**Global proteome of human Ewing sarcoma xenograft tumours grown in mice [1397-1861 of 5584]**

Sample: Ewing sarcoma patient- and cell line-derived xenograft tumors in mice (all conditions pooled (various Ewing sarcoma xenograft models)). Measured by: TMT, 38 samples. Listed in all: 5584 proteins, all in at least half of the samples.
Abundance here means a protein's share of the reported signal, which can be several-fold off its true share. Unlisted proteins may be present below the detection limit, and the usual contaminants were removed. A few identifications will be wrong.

AGPS: 0.017%; UBXN7: 0.017%; GEMIN4: 0.017%; GYS1: 0.017%; UPF2: 0.017%; MAP2K6: 0.017%; NOL6: 0.017%; CRK: 0.017%; CRNKL1: 0.017%; NDUFA4: 0.017%; INTS3: 0.017%; IPO8: 0.017%; FCGRT: 0.017%; ACOT1: 0.017%; PXN: 0.017%; SEC23IP: 0.017%; RNPEP: 0.017%; FDXR: 0.017%; KPNA6: 0.017%; MYOF: 0.017%; STAU1: 0.017%; ACACA: 0.017%; SHMT1: 0.017%; RPS28: 0.017%; CP: 0.017%; TSNAX: 0.017%.
TTN: 0.017%; PSMB2: 0.017%; MT-CO2: 0.017%; NUP85: 0.017%; PHIP: 0.017%; CMAS: 0.017%; PTGES2: 0.017%; PNP: 0.017%; RBP1: 0.017%; ZYX: 0.017%; ARHGAP1: 0.017%; APEH: 0.017%; RIC8A: 0.017%; NELFCD: 0.017%; COLGALT1: 0.017%; CBX1: 0.017%; DDX39A: 0.017%; TBL3: 0.017%; PC: 0.017%; MRI1: 0.017%; COPS6: 0.017%; RPRD1A: 0.017%; BROX: 0.017%; EIF2B3: 0.017%; BAG6: 0.017%; DBNL: 0.017%.
TMX3: 0.017%; RTN4: 0.017%; SLC25A1: 0.017%; WDR18: 0.017%; CIAPIN1: 0.017%; PICALM: 0.017%; WBP11: 0.016%; TRRAP: 0.016%; TSFM: 0.016%; EIF2AK2: 0.016%; AHCYL1: 0.016%; PFDN6: 0.016%; HDAC2: 0.016%; LSS: 0.016%; EMC1: 0.016%; PYCARD: 0.016%; TLN2: 0.016%; ME1: 0.016%; POSTN: 0.016%; USP15: 0.016%; PLGRKT: 0.016%; PDCD6: 0.016%; CAB39: 0.016%; SEPHS1: 0.016%; ALDH1B1: 0.016%; KMO: 0.016%.
MRPL44: 0.016%; RSU1: 0.016%; GFUS: 0.016%; RCN2: 0.016%; BSG: 0.016%; PTGR1: 0.016%; JAK1: 0.016%; TXNDC17: 0.016%; NTPCR: 0.016%; GTF2F1: 0.016%; EDF1: 0.016%; SMAP: 0.016%; FERMT2: 0.016%; ANAPC7: 0.016%; CPSF2: 0.016%; CASP3: 0.016%; ACP1: 0.016%; CAST: 0.016%; NAA25: 0.016%; RFC5: 0.016%; FANCI: 0.016%; MRPS9: 0.016%; YES1: 0.016%; ATP6V1H: 0.016%; WDR12: 0.016%; PCK2: 0.016%.
DDX27: 0.016%; RCN1: 0.016%; RRP1B: 0.016%; NELFA: 0.016%; DBI: 0.016%; CBR3: 0.016%; PRPSAP2: 0.016%; FKBP8: 0.016%; RAB1B: 0.016%; PRPF3: 0.016%; MOGS: 0.016%; FKBP10: 0.016%; FIS1: 0.016%; BGN: 0.016%; CYC1: 0.016%; ASCC3: 0.016%; IDH3B: 0.016%; BRIX1: 0.016%; FAM120A: 0.016%; GRSF1: 0.015%; PRRC1: 0.015%; RPS27: 0.015%; NAA10: 0.015%; SCCPDH: 0.015%; SHTN1: 0.015%; HEXB: 0.015%.
TRAPPC3: 0.015%; PLCB3: 0.015%; SBDS: 0.015%; RPS21: 0.015%; TIPRL: 0.015%; CSTF2T: 0.015%; FLOT2: 0.015%; TMED4: 0.015%; SMAD4: 0.015%; ENO3: 0.015%; RBM26: 0.015%; OPLAH: 0.015%; GTF3C1: 0.015%; DDX47: 0.015%; SCRN1: 0.015%; EWSR1: 0.015%; RNPS1: 0.015%; PRPF31: 0.015%; XPO4: 0.015%; NCAPH: 0.015%; JPH1: 0.015%; WTAP: 0.015%; ATAD2: 0.015%; LARP7: 0.015%; IRF2BPL: 0.015%; AIP: 0.015%.
ALDH6A1: 0.015%; ILK: 0.015%; TXLNA: 0.015%; EMC2: 0.015%; CZIB: 0.015%; LYAR: 0.015%; SCARB2: 0.015%; NIFK: 0.015%; UROD: 0.015%; SGPL1: 0.015%; DNAJC10: 0.015%; NKRF: 0.015%; DDAH2: 0.015%; SRSF2: 0.015%; DRG2: 0.015%; DAP3: 0.015%; RPL36: 0.015%; LRBA: 0.015%; MAP1S: 0.015%; DIDO1: 0.015%; NIPSNAP3A: 0.015%; RAP1GDS1: 0.015%; ZRANB2: 0.015%; EXOSC7: 0.015%; GAR1: 0.015%; RBBP7: 0.015%.
GNPDA1: 0.015%; DDRGK1: 0.015%; ATM: 0.015%; EIF4E: 0.015%; CEP170: 0.015%; DYNC1LI2: 0.015%; DNAJC2: 0.015%; STT3B: 0.015%; CDK5RAP3: 0.015%; VAC14: 0.015%; VPS45: 0.015%; OSBPL9: 0.015%; HNRNPLL: 0.015%; CNBP: 0.015%; MTHFD1L: 0.015%; ERH: 0.015%; ADRM1: 0.015%; PSAP: 0.015%; MYL6B: 0.015%; EPHX1: 0.015%; DBT: 0.015%; PRKAG1: 0.015%; YBX1: 0.015%; ALDH4A1: 0.015%; LRRC40: 0.015%; RABL6: 0.015%.
HGS: 0.015%; FAF1: 0.015%; NES: 0.015%; AKR7A2: 0.015%; MRPS5: 0.015%; PWP2: 0.015%; MYOM2: 0.015%; PTPA: 0.015%; CHAMP1: 0.015%; CTR9: 0.015%; CCDC90B: 0.015%; COMT: 0.015%; PAF1: 0.015%; PRDX4: 0.015%; BLVRA: 0.015%; ATP2B4: 0.015%; PLOD3: 0.015%; CNN2: 0.015%; PUS7: 0.015%; ADI1: 0.014%; NUP50: 0.014%; RNMT: 0.014%; WDR43: 0.014%; EIF6: 0.014%; USP10: 0.014%; CCDC124: 0.014%.
FXR2: 0.014%; NUDT11: 0.014%; GPS1: 0.014%; AMPD2: 0.014%; SNX18: 0.014%; EXOSC8: 0.014%; PDAP1: 0.014%; WASHC4: 0.014%; TATDN1: 0.014%; SNX3: 0.014%; CDK4: 0.014%; DHX38: 0.014%; GTF3C4: 0.014%; GPX1: 0.014%; TECR: 0.014%; CRIP2: 0.014%; PYCR1: 0.014%; CMTR1: 0.014%; LMF2: 0.014%; PMVK: 0.014%; TPD52: 0.014%; SENP3: 0.014%; S100A13: 0.014%; EHD2: 0.014%; ALCAM: 0.014%; NAE1: 0.014%.
NIPSNAP1: 0.014%; NDUFS8: 0.014%; RPL37A: 0.014%; UBLCP1: 0.014%; PPIL4: 0.014%; PPP2R1B: 0.014%; PTK2: 0.014%; PTGR2: 0.014%; MAD2L1: 0.014%; STUB1: 0.014%; EEF1E1: 0.014%; KIAA1217: 0.014%; CPSF1: 0.014%; EPS15: 0.014%; SH3BGRL3: 0.014%; FKBP1A: 0.014%; CRMP1: 0.014%; DYNLL1: 0.014%; TRIP13: 0.014%; APOE: 0.014%; MED23: 0.014%; ZC3H11A: 0.014%; NSDHL: 0.014%; SRRM1: 0.014%; CTBP1: 0.014%; ABAT: 0.014%.
HLA-A: 0.014%; MYL1: 0.014%; PDLIM5: 0.014%; PTPN23: 0.014%; MYG1: 0.014%; DDAH1: 0.014%; SMPD4: 0.014%; F2: 0.014%; KDSR: 0.014%; THOC6: 0.014%; GRB2: 0.014%; CDC40: 0.014%; TMED9: 0.014%; COL6A1: 0.014%; ECI2: 0.014%; ZNF326: 0.014%; SMARCD1: 0.014%; DNAJB11: 0.014%; APPL1: 0.014%; TBCE: 0.014%; ERO1A: 0.014%; NUDCD1: 0.014%; ARFGEF2: 0.014%; SCAF11: 0.014%; STAT6: 0.014%; PPP1R9B: 0.014%.
EXOC1: 0.014%; ATP11C: 0.014%; CSTF1: 0.014%; PHPT1: 0.014%; LANCL1: 0.014%; HDHD5: 0.014%; POLDIP3: 0.014%; HMGB3: 0.014%; THYN1: 0.013%; BID: 0.013%; PTCD3: 0.013%; HMGN2: 0.013%; RHOG: 0.013%; NHP2: 0.013%; ALDH16A1: 0.013%; TMX1: 0.013%; SLC1A5: 0.013%; GOLGA2: 0.013%; MPST: 0.013%; DHFR: 0.013%; GIT1: 0.013%; MYO1B: 0.013%; NAPG: 0.013%; KRI1: 0.013%; WDHD1: 0.013%; PACSIN2: 0.013%.
INTS1: 0.013%; RRP9: 0.013%; URB1: 0.013%; EXOC7: 0.013%; EMG1: 0.013%; ELP3: 0.013%; AKAP9: 0.013%; MTPN: 0.013%; PPP6C: 0.013%; HM13: 0.013%; USP39: 0.013%; ASH2L: 0.013%; ABHD14B: 0.013%; CBSL: 0.013%; EHD4: 0.013%; NIPBL: 0.013%; CAVIN1: 0.013%; ENPP1: 0.013%; PBDC1: 0.013%; RRM2: 0.013%; GALM: 0.013%; MRPL46: 0.013%; ABHD10: 0.013%; NDUFA10: 0.013%; PUM1: 0.013%; MDC1: 0.013%.
USP48: 0.013%; DNPEP: 0.013%; SOD2: 0.013%; HSPA2: 0.013%; STK3: 0.013%; TPM3: 0.013%; RPRD1B: 0.013%; DPP7: 0.013%; ILVBL: 0.013%; RTCA: 0.013%; TFG: 0.013%; PCYT1A: 0.013%; ZW10: 0.013%; SLC7A5: 0.013%; PM20D2: 0.013%; BOP1: 0.013%; SH3GLB1: 0.013%; MRPL12: 0.013%; EXOC5: 0.013%; RPL29: 0.013%; LNPK: 0.013%; CFL2: 0.013%; CPSF3: 0.013%; POLR1C: 0.013%; FMR1: 0.013%; STXBP2: 0.013%.
HMOX2: 0.013%; MYEF2: 0.013%; PPP1R10: 0.013%; TGM2: 0.013%; GNA11: 0.013%; RMDN1: 0.013%; EIF4G3: 0.013%; HIP1R: 0.013%; ETFDH: 0.013%; UQCRH: 0.013%; DOCK1: 0.013%; NIF3L1: 0.013%; ACADM: 0.013%; ARF4: 0.013%; MAPK14: 0.013%; RCN3: 0.013%; RPL7L1: 0.013%; MTPAP: 0.013%; MRPL37: 0.013%; MRPS31: 0.013%; MRPS22: 0.013%; GFM1: 0.013%; PRPF4: 0.013%; SRGAP2: 0.013%; OCIAD1: 0.013%; ITPR3: 0.013%.
PDCL3: 0.013%; CLINT1: 0.013%; CHMP7: 0.013%; ESF1: 0.013%; SKIC8: 0.013%; GNL2: 0.012%; AMER2: 0.012%; ERC1: 0.012%; SNX12: 0.012%; PRIM1: 0.012%; GRIPAP1: 0.012%; GATAD2A: 0.012%; ATP5MF: 0.012%; PRPSAP1: 0.012%; SEPTIN10: 0.012%; MRPS35: 0.012%; SMYD3: 0.012%; DCTPP1: 0.012%; OSBP: 0.012%; RBM12B: 0.012%; TOE1: 0.012%; ATP5PF: 0.012%; FLAD1: 0.012%; METAP1: 0.012%; PIGS: 0.012%; NCLN: 0.012%.
ZMPSTE24: 0.012%; PRIM2: 0.012%; PTPRF: 0.012%; CARM1: 0.012%; BCCIP: 0.012%; SRSF10: 0.012%; RAVER1: 0.012%; RBBP5: 0.012%; QTRT1: 0.012%; TAF15: 0.012%; TIMM50: 0.012%; LSM4: 0.012%; PPWD1: 0.012%; CBFB: 0.012%; NUP88: 0.012%; PPP4R2: 0.012%; ZPR1: 0.012%; IVD: 0.012%; ARHGEF6: 0.012%; SNRPC: 0.012%; ANAPC1: 0.012%; ALDH3A1: 0.012%; CDV3: 0.012%.